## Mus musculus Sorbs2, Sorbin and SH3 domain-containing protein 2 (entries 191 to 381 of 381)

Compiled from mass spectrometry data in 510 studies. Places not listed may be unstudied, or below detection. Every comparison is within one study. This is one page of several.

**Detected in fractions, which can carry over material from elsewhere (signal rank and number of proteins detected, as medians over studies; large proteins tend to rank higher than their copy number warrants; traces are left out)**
• heart, mitochondria	rank 390 of 2000 (1 study)
• 9091 pancreatic cancer cells, culture medium	rank 480 of 2700 (1 study)
• forebrain, integral membranes	rank 420 of 1900 (1 study)
• retina outer nuclear layer, outer nuclear layer	rank 540 of 3200 (1 study)
• MIN6 cells, culture medium	rank 320 of 1100 (1 study)
• reprogrammed hepatocytes, culture medium	rank 450 of 1700 (1 study)
• hippocampus, synaptosomes	rank 810 of 5000 (3 studies, 430 to 2200)
• hippocampus, synaptic membranes	rank 620 of 2900 (1 study)
• liver, nuclear extract	rank 950 of 6500 (1 study)
• cerebral cortex, synaptosomes	rank 1000 of 6400 (2 studies, 540 to 1500)
• brain, synaptoneurosomes	rank 870 of 4300 (1 study)
• primary hepatocytes, culture medium	rank 730 of 2900 (1 study)
• kidney, nuclear extract	rank 1300 of 7200 (1 study)
• synaptosomes	rank 840 of 3000 (1 study)
• liver, post-nuclear supernatant	rank 1000 of 3800 (1 study)
• small intestinal epithelial cells, membranes	rank 1300 of 6400 (1 study)
• C2C12 cells, cytoplasm	rank 2000 of 6900 (1 study)

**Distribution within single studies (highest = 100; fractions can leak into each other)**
• mesangial cells 100, glomerular endothelial cells 4, podocytes 1
• late 1-cell embryo 100, MII oocytes 91, late 2-cell embryo 91, 4-cell embryo 70, down to blastocyst 15
• microglia 100, cultured microglia 37
• cerebral cortex 100, hippocampus 70, cerebellum 32
• heart 100, stomach 25, large intestine 24, liver 20, down to lung 1
• sciatic nerve 100, paw skin 72, dorsal root ganglion 63, dorsal spinal cord 46
• fractions of neural stem cells: nucleus 100, whole 66, cytosol 48
• frontal cortex 100, hippocampus 67, olfactory bulb 51, septum 39, down to cerebellum 24

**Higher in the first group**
• Compound 27 Elovl1 inhibitor (5 days) vs vehicle, in cytoplasmic fraction of bone marrow cells from INR leukemic mice co-cultured with bone marrow endothelial cells: 1.7x (n=3)
• 4 weeks vs 1 week of age, in brain of C57BL/6J mice: 2.3x (n=9)
• interferon gamma vs untreated, in cultured Kras-driven mouse cancer cells (PMXS vector control line): 1.3x (n=3)
• DSS-induced colitis vs healthy control, in colon of adult C57BL/6 mice: 1.5x (n=2)
• Bud23 knockout (Mck-Cre) vs Cre-negative littermate control, in hearts of 26-day-old Bud23 fl/fl mice: 2.9x (n=3)
• heterozygous Chchd10 mutant knock-in vs wild type, in heart tissue of mice: 2x (n=4)
• transverse aortic constriction (7 days) vs sham surgery (7 days), in heart tissue of adult mice: 1.4x (n=4)
• AAV wild-type Rbm20 vs PBS, in wild-type mice, in hearts of mice: 1.8x (n=4)
• Rbm20-R636Q homozygous (DCM) vs wild type, both given PBS, in hearts of mice: 1.7x (n=4)
• Taz knockout vs wild type, both on regular chow, in heart of mice fed regular chow or nicotinamide riboside chow: 3.8x (n=6)
• Rbm20 P635L knock-in vs wild type, in NP-40 soluble fraction of left ventricles of 14-17 week old mice: 1.6x (n=6)
• Rbm20 R636Q knock-in vs wild type, in NP-40 soluble fraction of left ventricles of 14-17 week old mice: 1.5x (n=6)
• Rbm20 knockout vs wild type, in NP-40 soluble fraction of left ventricles of 14-17 week old mice: 1.4x (n=4)
• unilateral ureteral obstruction vs sham operation, in kidney of adult mice: 7.8x (n=5)
• 4 weeks vs 1 week of age, in liver of C57BL/6J mice: 1.6x (n=10)
• hepatocyte Tsc1 knockout vs wild type, in livers of adult female mice after 24 h fasting: 1.3x (n=4)
• hepatocyte Tsc1 knockout with RagA GTP vs wild type, in livers of adult female mice after 24 h fasting: 1.7x (n=4)
• hepatocyte-specific Atg7 knockout vs control, in cytoplasmic fraction of livers from 3-month-old C57BL/6 mice: 2.4x
• lorlatinib vs DMSO, in mouse lung tumor-derived cells expressing Eml4-Alk variant 3: 77x (n=4)
• p38a deletion (4-hydroxytamoxifen) vs ethanol vehicle, in mouse mammary tumour cells with a conditional p38a (Mapk14) allele, SILAC-labelled cultures: 2.3x (n=7)
• Ndufs4 knockout vs non-targeting control, in allograft tumors of mouse melanoma cells grown in C57BL/6 mice: 1.5x (n=4)
• AdipoR1 knockout vs wild type, in neural retina of mice: 2.8x (n=6)
• 4 weeks vs 1 week of age, in spleen of C57BL/6J mice: 2.1x (n=10)
• 8 weeks vs 4 weeks of age, in spleen of C57BL/6J mice: 1.7x (n=10)

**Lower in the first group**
• high-fat diet vs normal chow diet, in aorta arch of adult male Ldlr-/- mice: 1.6x (n=5)
• high-fat diet vs regular chow diet, 6 months, in aorta of Ldlr-deficient mice: 2.4x (n=4)
• sorafenib vs DMSO, in C2C12 mouse myotubes: 1.8x (n=3)
• wild-type C. rodentium-attached cells (6 dpi) vs uninfected, in EpCAM+ colonic epithelial cells sorted from distal colon of C57BL/6 mice: 1.5x (n=3)
• day 3 vs day 0 of reprogramming, CYLD-deficient, in mouse embryonic fibroblasts and early iPSC colonies during reprogramming with Yamanaka factors: 1.7x (n=3)
• COX10 knockout vs wild type, in gastrocnemius muscle of adult male mice: 2.6x (n=3)
• Kras G12D induction (doxycycline 24 h) vs uninduced, in RNA-crosslinked protein interface fraction (OOPS) of mouse iKras pancreatic ductal adenocarcinoma cells: 2.3x (n=6)
• wild-type Citrobacter rodentium infection vs uninfected, in intestinal epithelial cells isolated from the colon of mice: 1.3x (n=2)
• differentiated enterocyte-like state (Wnt inhibition with IWP-2) vs crypt-like state (Wnt stimulation with CHIR99021), in mini-gut organoids grown from mouse Lgr5+ intestinal stem cells in Matrigel: 75x (n=3)
• differentiated (Wnt inhibition, IWP-2) vs crypt-like (Wnt stimulation, CHIR99021), in mini-gut organoids grown in Matrigel from mouse Lgr5+ intestinal stem cells: 78x (n=3)
• SEKI melanoma xenograft cachexia vs tumour-free controls, males, in liver of BALB/c nude mice: 1.5x (n=2)
• IL-4 vs untreated, in cultured primary mouse mast cells: 1.6x (n=4)
• IgE and IL-4 vs untreated, in cultured primary mouse mast cells: 1.8x (n=4)
• IL-4 and IL-33 vs untreated, in cultured primary mouse mast cells: 3.3x (n=4)
• IgE, IL-4 and IL-33 vs untreated, in cultured primary mouse mast cells: 3.5x (n=4)
• APP NL-G-F knock-in vs wild type, 12 months old, in CD11b-positive microglia isolated from cerebrum of mice: 1.6x (n=3)
• 8F mini-oocytes (day 21) vs in vivo fully grown oocytes, in oocyte-like cells (mini-oocytes) induced in culture from mouse embryonic stem cells vs fully grown oocytes collected from ovaries of mice: 1.8x (n=3)
• P0 vs E17, in neocortex lysate of CD-1 mice: 3.1x (n=3)
• R6/2 vs non-carrier, both with astrocyte-targeted ZFP, in striatum of mice: 2.4x (n=3)
• smooth muscle-specific LRP1 knockout vs wild type, in superior mesenteric artery of 14-week-old mice: 2.3x (n=4)

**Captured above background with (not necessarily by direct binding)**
• Aldh1l1-TurboID astrocyte pull-down vs no-TurboID control pull-down, in streptavidin pull-downs from cortex of adult mice: 3.8x (n=5)
• Myc-BirA*-TRIM9 deltaRING pull-down vs Myc-BirA* alone, in streptavidin pull-downs of biotinylated proteins from cultured mouse embryonic cortical neurons: 2.1x (n=2)
• Myc-BirA*-TRIM67 deltaRING pull-down vs Myc-BirA* alone, in streptavidin pull-downs of biotinylated proteins from cultured mouse embryonic cortical neurons: 3x (n=2)
• HDAC1-FLAG pull-down vs control pull-down, in anti-FLAG pull-downs from mouse embryonic fibroblasts: quantified only in HDAC1-FLAG (n=4)
• GR ChIP vs IgG ChIP, low-fat diet, in anti-GR chromatin pull-downs from liver of mice on a low-fat diet vs anti-IgG chromatin pull-downs from liver of mice on a low-fat diet: 28x (n=3)
• GR ChIP vs IgG ChIP, high-fat diet, in anti-GR chromatin pull-downs from liver of mice on a high-fat diet vs anti-IgG chromatin pull-downs from liver of mice on a high-fat diet: 20x (n=3)
• GST-Zfp697 pull-down vs GST alone, in GST pull-downs from nuclear extracts of livers of adult male C57BL/6N mice: 7.5x (n=3)
• BIN1 isoform 1-TurboID vs cytosolic TurboID proximity labeling, in streptavidin pull-downs of TurboID-biotinylated proteins from mouse N2a neuroblastoma cells stably expressing TurboID, labelled with 50 µM biotin for 30 min: 4.1x (n=3)
• neurofascin-155-TurboID proximity labelling vs no-TurboID control, in streptavidin pull-downs from sternocleidomastoid muscle of biotin-injected mice: quantified only in Nfasc-TurboID (n=2)

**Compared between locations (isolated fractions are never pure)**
• brain capillary fraction vs whole brain lysate, in Mus musculus: 2.5x higher (n=4)
• isolated brain endothelial cells vs full brain tissue, in Mus musculus: 8.8x higher (n=4)
• cerebellum vs hippocampus, males, in Mus musculus synaptic membranes: 7.9x lower (n=4)
• cerebellum vs frontal cortex, in Mus musculus: 4.2x lower (n=8)
• distal vs proximal colon epithelium, in Mus musculus: 1.6x higher (n=4)
• kidney vs liver, ZT10, in Mus musculus nuclear extract: 3x lower (n=3)
• abscess vs cortex, 4 days post infection, in Mus musculus: 2.5x lower (n=3)
• Lgr5-high cells vs Lgr5-low cells, in Mus musculus: 2.7x higher (n=12)
• lobule layer 8 vs lobule layer 1, in hepatocytes sorted by CD73 and E-cadherin from mouse liver: 2.3x higher (n=5)
• lung vs liver, ZT7, in Mus musculus nuclear extract: 13x lower (n=3)
• lung vs liver, ZT10, in Mus musculus nuclear extract: 5.1x lower (n=3)
• mesangial cells vs endothelial cells, in Mus musculus: 23x higher (n=5)
• nucleus vs whole cell input, in mouse neural stem cells: 1.5x higher (n=4)
• nucleus vs cytosol, in mouse neural stem cells: 2.1x higher (n=4)
• podocytes vs endothelial cells, in Mus musculus: 4.7x lower (n=5)
• outer nuclear layer vs photoreceptor segments, in control mice, in Mus musculus: 6.9x higher (n=6)
• epithelial cell-enriched fraction vs whole jejunum tissue, in Mus musculus: 2.2x lower (n=9)

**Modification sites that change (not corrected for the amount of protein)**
• S109 phosphorylation (Q3UTJ2): long-acting glucagon analogue vs vehicle, chow diet, in liver of mice: 1.9x lower (n=4)
• S109 phosphorylation (Q3UTJ2): Fgfr2 lacking exon 18 overexpression vs GFP, in mouse NMuMG mammary epithelial cells stably expressing the indicated construct: 2.1x lower (n=4)
• S109 phosphorylation (Q3UTJ2): Fgfr2 lacking exon 18 vs full-length Fgfr2, in mouse NMuMG mammary epithelial cells stably expressing the indicated construct: 1.9x lower (n=4)
• S109 phosphorylation (Q3UTJ2): Fgfr2 lacking exon 18 fused to Bicc1 vs full-length Fgfr2 fused to Bicc1, in mouse NMuMG mammary epithelial cells stably expressing the indicated construct: 3.2x lower (n=3)
• S1095 phosphorylation (Q3UTJ2): p38a deletion (4-hydroxytamoxifen) vs ethanol vehicle, in mouse mammary tumour cells with a conditional p38a (Mapk14) allele, SILAC-labelled cultures, phosphopeptide-enriched: 2.4x higher (n=7)
• S1097 phosphorylation (Q3UTJ2): enalapril and metoprolol vs saline, in sham-operated mice, in left ventricle tissue of adult mice: 1.9x lower (n=6)
• S1097 phosphorylation (Q3UTJ2): p38a deletion (4-hydroxytamoxifen) vs ethanol vehicle, in mouse mammary tumour cells with a conditional p38a (Mapk14) allele, SILAC-labelled cultures, phosphopeptide-enriched: 2.2x higher (n=7)
• S1097 phosphorylation (Q3UTJ2): Fgfr2 lacking exon 18 overexpression vs GFP, in mouse NMuMG mammary epithelial cells stably expressing the indicated construct: 1.8x lower (n=4)
• S1097 phosphorylation (Q3UTJ2): Fgfr2 lacking exon 18 vs full-length Fgfr2, in mouse NMuMG mammary epithelial cells stably expressing the indicated construct: 2.1x lower (n=4)
• S143 phosphorylation (Q3UTJ2): TrkC D240A;D242A knock-in vs wild type, in cortex of 4-6 week-old mice: 1.3x lower (n=4)
• S143 phosphorylation (Q3UTJ2): Fgfr2 lacking exon 18 overexpression vs GFP, in mouse NMuMG mammary epithelial cells stably expressing the indicated construct: 2x lower (n=4)
• S143 phosphorylation (Q3UTJ2): Fgfr2 lacking exon 18 vs full-length Fgfr2, in mouse NMuMG mammary epithelial cells stably expressing the indicated construct: 1.8x lower (n=4)
• S235 phosphorylation (Q3UTJ2): pilocarpine-induced status epilepticus vs mock treatment, both 4 h after, diazepam given to both, in hippocampus of adult male C57BL/6N mice: 1.5x higher (n=4)
• S235 phosphorylation (Q3UTJ2): pilocarpine-induced status epilepticus vs mock treatment, both 24 h after, diazepam given to both, in hippocampus of adult male C57BL/6N mice: 1.4x higher (n=4)
• S239 phosphorylation (Q3UTJ2): ErbB2 knock-in with ERRα knockout vs wild type, in hearts of 15-week-old male FVB mice: 2.2x higher (n=5)
• S239 phosphorylation (Q3UTJ2): enalapril and metoprolol vs saline, in sham-operated mice, in left ventricle tissue of adult mice: 2.5x lower (n=6)
• S239 phosphorylation (Q3UTJ2): Fgfr2 lacking exon 18 overexpression vs GFP, in mouse NMuMG mammary epithelial cells stably expressing the indicated construct: 2x lower (n=4)
• S239 phosphorylation (Q3UTJ2): Fgfr2 lacking exon 18 vs full-length Fgfr2, in mouse NMuMG mammary epithelial cells stably expressing the indicated construct: 1.7x lower (n=4)
• S239 phosphorylation (Q3UTJ2): Fgfr2 lacking exon 18 fused to Bicc1 vs full-length Fgfr2 fused to Bicc1, in mouse NMuMG mammary epithelial cells stably expressing the indicated construct: 2.1x lower (n=3)
• S251 phosphorylation (Q3UTJ2): ErbB2 knock-in with ERRα knockout vs wild type, in hearts of 15-week-old male FVB mice: 3.4x higher (n=5)
• S27 phosphorylation (Q3UTJ2): wild-type ULK1 vs kinase-dead ULK1, in mouse embryonic fibroblast lysate immobilized on beads, on-bead in vitro kinase assay: 5.1x lower (n=3)
• S27 phosphorylation (Q3UTJ2): p38a deletion (4-hydroxytamoxifen) vs ethanol vehicle, in mouse mammary tumour cells with a conditional p38a (Mapk14) allele, SILAC-labelled cultures, phosphopeptide-enriched: 2.8x higher (n=7)
• S27 phosphorylation (Q3UTJ2): Fgfr2 lacking exon 18 overexpression vs GFP, in mouse NMuMG mammary epithelial cells stably expressing the indicated construct: 2x lower (n=4)
• S27 phosphorylation (Q3UTJ2): Fgfr2 lacking exon 18 vs full-length Fgfr2, in mouse NMuMG mammary epithelial cells stably expressing the indicated construct: 2x lower (n=4)
• S27 phosphorylation (Q3UTJ2): Fgfr2 lacking exon 18 fused to Bicc1 vs full-length Fgfr2 fused to Bicc1, in mouse NMuMG mammary epithelial cells stably expressing the indicated construct: 3.1x lower (n=3)
• S28 phosphorylation (Q3UTJ2): long-acting glucagon analogue vs vehicle, chow diet, in liver of mice: 2.4x lower (n=4)
• S28 phosphorylation (Q3UTJ2): Fgfr2 lacking exon 18 overexpression vs GFP, in mouse NMuMG mammary epithelial cells stably expressing the indicated construct: 3.1x lower (n=4)
• S28 phosphorylation (Q3UTJ2): Fgfr2 lacking exon 18 vs full-length Fgfr2, in mouse NMuMG mammary epithelial cells stably expressing the indicated construct: 2.5x lower (n=4)
• S28 phosphorylation (Q3UTJ2): Fgfr2 lacking exon 18 fused to Bicc1 vs full-length Fgfr2 fused to Bicc1, in mouse NMuMG mammary epithelial cells stably expressing the indicated construct: 3.9x lower (n=3)
• S319 phosphorylation (Q3UTJ2): Fgfr2 lacking exon 18 overexpression vs GFP, in mouse NMuMG mammary epithelial cells stably expressing the indicated construct: quantified only in GFP control (n=4)
• S319 phosphorylation (Q3UTJ2): Fgfr2 lacking exon 18 vs full-length Fgfr2, in mouse NMuMG mammary epithelial cells stably expressing the indicated construct: quantified only in Fgfr2-FL (n=4)
• S325 phosphorylation (Q3UTJ2): long-acting glucagon analogue vs vehicle, chow diet, in liver of mice: 1.8x lower (n=4)
• S325 phosphorylation (Q3UTJ2): Fgfr2 lacking exon 18 overexpression vs GFP, in mouse NMuMG mammary epithelial cells stably expressing the indicated construct: 1.8x lower (n=4)
• S325 phosphorylation (Q3UTJ2): Fgfr2 lacking exon 18 vs full-length Fgfr2, in mouse NMuMG mammary epithelial cells stably expressing the indicated construct: 2.1x lower (n=4)
• S325 phosphorylation (Q3UTJ2): Fgfr2 lacking exon 18 fused to Bicc1 vs full-length Fgfr2 fused to Bicc1, in mouse NMuMG mammary epithelial cells stably expressing the indicated construct: 4.5x lower (n=3)
• S339 phosphorylation (Q3UTJ2): TNF vs untreated, both insulin-stimulated, in mouse 3T3-L1 adipocytes differentiated in culture: 4.3x higher (n=4)
• S339 phosphorylation (Q3UTJ2): dexamethasone vs untreated, both unstimulated, in mouse 3T3-L1 adipocytes differentiated in culture: 2.2x lower (n=4)
• S339 phosphorylation (Q3UTJ2): TNF vs untreated, both unstimulated, in mouse 3T3-L1 adipocytes differentiated in culture: 4.9x higher (n=4)
• S339 phosphorylation (Q3UTJ2): ErbB2 knock-in with ERRα knockout vs wild type, in hearts of 15-week-old male FVB mice: 1.8x higher (n=5)
• S339 phosphorylation (Q3UTJ2): enalapril and metoprolol vs saline, in sham-operated mice, in left ventricle tissue of adult mice: 2.1x lower (n=6)
• S339 phosphorylation (Q3UTJ2): hepatocyte Lkb1 knockout vs wild type, fasted, in liver of adult male fasted mice with inducible hepatocyte-specific Lkb1 deletion or Cre-negative Lkb1 flox littermate controls: quantified only in WT fasted (n=4)
• S339 phosphorylation (Q3UTJ2): p38a deletion (4-hydroxytamoxifen) vs ethanol vehicle, in mouse mammary tumour cells with a conditional p38a (Mapk14) allele, SILAC-labelled cultures, phosphopeptide-enriched: 2.3x higher (n=7)
• S339 phosphorylation (Q3UTJ2): compound 258 (2 h) vs vehicle (2 h), in muscle bundles of mice: 2.6x higher (n=5)
• S339 phosphorylation (Q3UTJ2): Fgfr2 lacking exon 18 overexpression vs GFP, in mouse NMuMG mammary epithelial cells stably expressing the indicated construct: 2x lower (n=4)
• S339 phosphorylation (Q3UTJ2): Fgfr2 lacking exon 18 vs full-length Fgfr2, in mouse NMuMG mammary epithelial cells stably expressing the indicated construct: 2.1x lower (n=4)
• S339 phosphorylation (Q3UTJ2): Fgfr2 lacking exon 18 fused to Bicc1 vs full-length Fgfr2 fused to Bicc1, in mouse NMuMG mammary epithelial cells stably expressing the indicated construct: 2.9x lower (n=3)
• S358 phosphorylation (Q3UTJ2): TrkC D240A;D242A knock-in vs wild type, in cortex of 4-6 week-old mice: 1.4x lower (n=4)
• S358 phosphorylation (Q3UTJ2): long-acting glucagon analogue vs vehicle, chow diet, in liver of mice: 1.9x lower (n=4)
• S358 phosphorylation (Q3UTJ2): p38a deletion (4-hydroxytamoxifen) vs ethanol vehicle, in mouse mammary tumour cells with a conditional p38a (Mapk14) allele, SILAC-labelled cultures, phosphopeptide-enriched: 2x higher (n=7)
• S358 phosphorylation (Q3UTJ2): Fgfr2 lacking exon 18 overexpression vs GFP, in mouse NMuMG mammary epithelial cells stably expressing the indicated construct: 1.7x lower (n=4)
• S358 phosphorylation (Q3UTJ2): Fgfr2 lacking exon 18 vs full-length Fgfr2, in mouse NMuMG mammary epithelial cells stably expressing the indicated construct: 1.8x lower (n=4)
• S358 phosphorylation (Q3UTJ2): Fgfr2 lacking exon 18 fused to Bicc1 vs full-length Fgfr2 fused to Bicc1, in mouse NMuMG mammary epithelial cells stably expressing the indicated construct: 3.3x lower (n=3)
• S378 phosphorylation (Q3UTJ2): p38a deletion (4-hydroxytamoxifen) vs ethanol vehicle, in mouse mammary tumour cells with a conditional p38a (Mapk14) allele, SILAC-labelled cultures, phosphopeptide-enriched: 2.1x higher (n=7)
• S378 phosphorylation (Q3UTJ2): Fgfr2 lacking exon 18 overexpression vs GFP, in mouse NMuMG mammary epithelial cells stably expressing the indicated construct: 1.7x lower (n=4)
• S378 phosphorylation (Q3UTJ2): Fgfr2 lacking exon 18 vs full-length Fgfr2, in mouse NMuMG mammary epithelial cells stably expressing the indicated construct: 2x lower (n=4)
• S378 phosphorylation (Q3UTJ2): Fgfr2 lacking exon 18 fused to Bicc1 vs full-length Fgfr2 fused to Bicc1, in mouse NMuMG mammary epithelial cells stably expressing the indicated construct: 3x lower (n=3)
• S379 phosphorylation (Q3UTJ2): p38a deletion (4-hydroxytamoxifen) vs ethanol vehicle, in mouse mammary tumour cells with a conditional p38a (Mapk14) allele, SILAC-labelled cultures, phosphopeptide-enriched: 2.2x higher (n=7)
• S379 phosphorylation (Q3UTJ2): Fgfr2 lacking exon 18 overexpression vs GFP, in mouse NMuMG mammary epithelial cells stably expressing the indicated construct: 1.8x lower (n=4)
• S379 phosphorylation (Q3UTJ2): Fgfr2 lacking exon 18 vs full-length Fgfr2, in mouse NMuMG mammary epithelial cells stably expressing the indicated construct: 1.9x lower (n=4)
• S381 phosphorylation (Q3UTJ2): p38a deletion (4-hydroxytamoxifen) vs ethanol vehicle, in mouse mammary tumour cells with a conditional p38a (Mapk14) allele, SILAC-labelled cultures, phosphopeptide-enriched: 2.1x higher (n=7)
• S382 phosphorylation (Q3UTJ2): p38a deletion (4-hydroxytamoxifen) vs ethanol vehicle, in mouse mammary tumour cells with a conditional p38a (Mapk14) allele, SILAC-labelled cultures, phosphopeptide-enriched: 2.3x higher (n=7)
• S40 phosphorylation (Q3UTJ2): long-acting glucagon analogue vs vehicle, chow diet, in liver of mice: 1.8x lower (n=4)
• S40 phosphorylation (Q3UTJ2): Fgfr2 lacking exon 18 overexpression vs GFP, in mouse NMuMG mammary epithelial cells stably expressing the indicated construct: 1.8x lower (n=4)
• S40 phosphorylation (Q3UTJ2): Fgfr2 lacking exon 18 vs full-length Fgfr2, in mouse NMuMG mammary epithelial cells stably expressing the indicated construct: 2x lower (n=4)
• S40 phosphorylation (Q3UTJ2): Fgfr2 lacking exon 18 fused to Bicc1 vs full-length Fgfr2 fused to Bicc1, in mouse NMuMG mammary epithelial cells stably expressing the indicated construct: 3.9x lower (n=3)
• S450 phosphorylation (Q3UTJ2): high KCl (56 mM, 5 min) vs low KCl (5.6 mM, 5 min), in cultured hippocampal neurons from mouse embryos (DIV21): 1.7x lower (n=4)
• S450+S456 phosphorylation (Q3UTJ2): TrkC D240A;D242A knock-in vs wild type, in cortex of 4-6 week-old mice: 1.3x higher (n=4)
• S456 phosphorylation (Q3UTJ2): pilocarpine-induced status epilepticus vs mock treatment, both 4 h after, diazepam given to both, in hippocampus of adult male C57BL/6N mice: 1.7x higher (n=4)
• S463 phosphorylation (Q3UTJ2): TrkC D240A;D242A knock-in vs wild type, in cortex of 4-6 week-old mice: 1.4x higher (n=4)
• S463 phosphorylation (Q3UTJ2): TrkC D240A;D242A knock-in vs wild type, in hippocampus of 4-week-old mice: 1.4x higher (n=4)
• S463+S474 phosphorylation (Q3UTJ2): TrkC D240A;D242A knock-in vs wild type, in cortex of 4-6 week-old mice: 1.4x higher (n=4)
• S474 phosphorylation (Q3UTJ2): high KCl (56 mM, 5 min) vs low KCl (5.6 mM, 5 min), in cultured hippocampal neurons from mouse embryos (DIV21): 1.6x lower (n=4)
• S484+S487 phosphorylation (Q3UTJ2): TrkC D240A;D242A knock-in vs wild type, in cortex of 4-6 week-old mice: 1.5x higher (n=4)
• S577 phosphorylation (Q3UTJ2): TrkC D240A;D242A knock-in vs wild type, in cortex of 4-6 week-old mice: 1.5x lower (n=4)
• S612 phosphorylation (Q3UTJ2): pilocarpine-induced status epilepticus vs mock treatment, both 4 h after, diazepam given to both, in hippocampus of adult male C57BL/6N mice: 1.4x higher (n=4)
• S923 phosphorylation (Q3UTJ2): Fgfr2 lacking exon 18 vs full-length Fgfr2, in mouse NMuMG mammary epithelial cells stably expressing the indicated construct: 1.6x lower (n=4)
• T1001 phosphorylation (Q3UTJ2): Fgfr2 lacking exon 18 overexpression vs GFP, in mouse NMuMG mammary epithelial cells stably expressing the indicated construct: 1.8x lower (n=4)
• T1171 phosphorylation (Q3UTJ2): Fgfr2 lacking exon 18 overexpression vs GFP, in mouse NMuMG mammary epithelial cells stably expressing the indicated construct: 1.7x lower (n=4)
• T357 phosphorylation (Q3UTJ2): p38a deletion (4-hydroxytamoxifen) vs ethanol vehicle, in mouse mammary tumour cells with a conditional p38a (Mapk14) allele, SILAC-labelled cultures, phosphopeptide-enriched: 2x higher (n=7)
• T357 phosphorylation (Q3UTJ2): Fgfr2 lacking exon 18 overexpression vs GFP, in mouse NMuMG mammary epithelial cells stably expressing the indicated construct: 1.9x lower (n=4)
• T357 phosphorylation (Q3UTJ2): Fgfr2 lacking exon 18 vs full-length Fgfr2, in mouse NMuMG mammary epithelial cells stably expressing the indicated construct: 1.8x lower (n=4)
• T357 phosphorylation (Q3UTJ2): Fgfr2 lacking exon 18 fused to Bicc1 vs full-length Fgfr2 fused to Bicc1, in mouse NMuMG mammary epithelial cells stably expressing the indicated construct: 3.7x lower (n=3)
• T454 phosphorylation (Q3UTJ2): pilocarpine-induced status epilepticus vs mock treatment, both 4 h after, diazepam given to both, in hippocampus of adult male C57BL/6N mice: 2.4x higher (n=4)
• T454 phosphorylation (Q3UTJ2): pilocarpine-induced status epilepticus vs mock treatment, both 24 h after, diazepam given to both, in hippocampus of adult male C57BL/6N mice: 1.6x higher (n=4)
• T940 phosphorylation (Q3UTJ2): Fgfr2 lacking exon 18 overexpression vs GFP, in mouse NMuMG mammary epithelial cells stably expressing the indicated construct: 2x lower (n=4)
• T940 phosphorylation (Q3UTJ2): Fgfr2 lacking exon 18 vs full-length Fgfr2, in mouse NMuMG mammary epithelial cells stably expressing the indicated construct: 2x lower (n=4)
• Y1087 phosphotyrosine (Q3UTJ2): Fgfr2 lacking exon 18 vs full-length Fgfr2, in mouse NMuMG mammary epithelial cells stably expressing the indicated construct: 5.1x lower (n=3)
• Y1102 phosphotyrosine (Q3UTJ2): Fgfr2 lacking exon 18 vs full-length Fgfr2, in mouse NMuMG mammary epithelial cells stably expressing the indicated construct: 6x lower (n=3)
• Y1176 phosphotyrosine (Q3UTJ2): Fgfr2 lacking exon 18 vs full-length Fgfr2, in mouse NMuMG mammary epithelial cells stably expressing the indicated construct: 6.1x lower (n=3)
• Y172 phosphotyrosine (Q3UTJ2): Fgfr2 lacking exon 18 vs full-length Fgfr2, in mouse NMuMG mammary epithelial cells stably expressing the indicated construct: 3.4x lower (n=3)
• Y198 phosphotyrosine (Q3UTJ2): Fgfr2 lacking exon 18 vs full-length Fgfr2, in mouse NMuMG mammary epithelial cells stably expressing the indicated construct: 4.1x lower (n=3)
• Y231 phosphotyrosine (Q3UTJ2): Fgfr2 lacking exon 18 vs full-length Fgfr2, in mouse NMuMG mammary epithelial cells stably expressing the indicated construct: 7.4x lower (n=3)
• Y295 phosphotyrosine (Q3UTJ2): Fgfr2 lacking exon 18 vs full-length Fgfr2, in mouse NMuMG mammary epithelial cells stably expressing the indicated construct: quantified only in Fgfr2-FL (n=3)
• Y312 phosphotyrosine (Q3UTJ2): Fgfr2 lacking exon 18 vs full-length Fgfr2, in mouse NMuMG mammary epithelial cells stably expressing the indicated construct: 7.4x lower (n=3)
• Y922 phosphotyrosine (Q3UTJ2): Fgfr2 lacking exon 18 vs full-length Fgfr2, in mouse NMuMG mammary epithelial cells stably expressing the indicated construct: 7x lower (n=3)
• Y971 phosphotyrosine (Q3UTJ2): Fgfr2 lacking exon 18 vs full-length Fgfr2, in mouse NMuMG mammary epithelial cells stably expressing the indicated construct: 3.4x lower (n=3)